Polar metabolites in vehicle-treated primary mouse cortical and hippocampal astrocytes

Astrocytes were isolated from the cortex and hippocampus of newborn wild-type mice and grown in high-glucose medium with 20% fetal bovine serum, GlutaMAX and pyruvate. These cells received only the DMSO vehicle and serve as the untreated baseline of a study on inflammatory signalling. Polar metabolites were extracted with cold methanol and measured by hydrophilic interaction LC-MS.

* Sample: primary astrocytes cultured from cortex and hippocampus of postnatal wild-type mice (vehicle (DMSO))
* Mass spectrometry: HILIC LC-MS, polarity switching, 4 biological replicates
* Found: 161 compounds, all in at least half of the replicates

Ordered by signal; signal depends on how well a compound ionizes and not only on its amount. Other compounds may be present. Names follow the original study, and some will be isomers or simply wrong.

1. Glutamine
2. Phosphorylcholine
3. Glycerophosphocholine
4. Histidine
5. Creatine
6. Taurine
7. Glutamic acid
8. Leucine
9. Threonine
10. Isoleucine
11. Malic acid
12. Phenylalanine
13. Glutathione
14. Homoserine
15. Lactic acid
16. Arginine
17. Betaine
18. Serine
19. Lysine
20. Acetylcarnitine
21. Valine
22. Fumaric acid
23. Citric acid
24. Glucose
25. Alanine
26. Phosphocreatine
27. Carnitine
28. Proline
29. Aminoadipic acid
30. Creatinine
31. Choline
32. Tyrosine
33. N-Acetylaspartic acid
34. myo-Inositol
35. Methionine
36. Glycine
37. S-Adenosylmethionine
38. UDP-N-acetylglucosamine
39. Palmitic acid
40. 3-Phosphoglyceric acid
41. UDP-glucose
42. Nicotinamide
43. Gluconic acid
44. Uric acid
45. 2-Oxoglutaric acid
46. Citrulline
47. 1-Methylnicotinamide
48. Hypotaurine
49. Aspartic acid
50. Glycerol 3-phosphate
51. CAR 3:0
52. ATP
53. Pantothenic acid
54. Tryptophan
55. Succinic acid
56. Pyruvic acid
57. Carnosine
58. Pyroglutamic acid
59. Phosphoethanolamine
60. Fructose
61. Phosphoenolpyruvic acid
62. Glutathione disulfide
63. 4-Hydroxyproline
64. Glyceraldehyde 3-phosphate
65. Allantoin
66. cis-Aconitic acid
67. 4-Trimethylammoniobutanoic acid
68. Asparagine
69. NAD+
70. Thiamine
71. Xanthine
72. Argininosuccinic acid
73. Pyridoxine
74. 3-Hydroxy-3-methylglutaric acid
75. D-2-Hydroxyglutaric acid
76. CAR 4:0
77. 3-Methylhistidine
78. Hypoxanthine
79. N6,N6,N6-Trimethyllysine
80. Galactonic acid
81. ADP
82. Ornithine
83. CAR 5:0
84. Hippuric acid
85. UDP
86. Acetylcholine
87. Carbamoylaspartic acid
88. Glucose 6-phosphate
89. UTP
90. Cystathionine
91. ADMA
92. CAR 16:0
93. Glyceric acid
94. Phosphoserine
95. UDP-glucuronic acid
96. Ribose 5-phosphate
97. Fructose 6-phosphate
98. Urocanic acid
99. Ureidopropionic acid
100. Uracil
101. Fructose 1,6-bisphosphate
102. N6-Acetyllysine
103. Caprylic acid
104. 4-Guanidinobutanoic acid
105. CTP
106. CMP
107. N-Acetylalanine
108. 4-Acetamidobutanoic acid
109. N-Acetylglutamine
110. AMP
111. N-Acetylmethionine
112. Sedoheptulose 7-phosphate
113. Pipecolic acid
114. Guanidoacetic acid
115. GTP
116. N-Acetylornithine
117. Uridine
118. CDP-ethanolamine
119. CDP-choline
120. N-Acetylglucosamine 1-phosphate
121. CDP
122. 2-Hydroxyvaleric acid
123. CAR 6:0
124. NADP+
125. Imidazoleacetic acid
126. Kynurenine
127. Cytidine
128. 4-Pyridoxic acid
129. NMN
130. GDP
131. N-Acetylcysteine
132. Dihydroorotic acid
133. Deoxyuridine
134. Cytosine
135. N-Acetylaspartylglutamic acid
136. N-Acetylglutamic acid
137. IMP
138. Glucuronic acid
139. Inosine
140. Thymidine
141. 6-Phosphogluconolactone  found in 3 of 4
142. ADP-glucose
143. Orotic acid
144. Coenzyme A
145. 2-Hydroxycaproic acid
146. Deoxycytidine
147. Xanthosine
148. Kynurenic acid
149. NADH
150. Anserine
151. dTTP
152. Sedoheptulose 1,7-bisphosphate
153. 6-Phosphogluconic acid
154. N-Acetylasparagine
155. Ribulose 5-phosphate
156. UMP
157. Indoxyl sulfate
158. Deoxyribose 5-phosphate
159. FAD
160. 3-Indolepropionic acid
161. N-Acetyltryptophan

Glutamine leads the list, which fits astrocytes' role in making glutamine from glutamate through glutamine synthetase, although the glutamine-supplemented medium may also contribute. Choline metabolites (phosphorylcholine, glycerophosphocholine), creatine, taurine and glutamate rank high. Low-ranked gut-microbial or uremic compounds such as hippuric acid, indoxyl sulfate and 3-indolepropionic acid most likely come from the serum in the medium.